# Rattus norvegicus ENSRNOG00000068034 Histone H2B [A0A0G2JXI9]

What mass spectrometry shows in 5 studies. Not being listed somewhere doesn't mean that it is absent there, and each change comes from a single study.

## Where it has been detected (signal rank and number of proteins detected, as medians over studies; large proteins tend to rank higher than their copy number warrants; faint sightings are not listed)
- atrial cardiomyocytes	no. 25 of 4400 (1 study)
- blood	no. 17 of 1400 (1 study)
- submandibular gland	no. 230 of 4700 (1 study)

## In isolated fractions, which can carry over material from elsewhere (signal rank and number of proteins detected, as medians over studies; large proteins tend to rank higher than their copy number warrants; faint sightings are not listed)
- right ventricle, mitochondria	no. 240 of 2500 (1 study)
- cortical neurons, cell surface	no. 190 of 830 (1 study)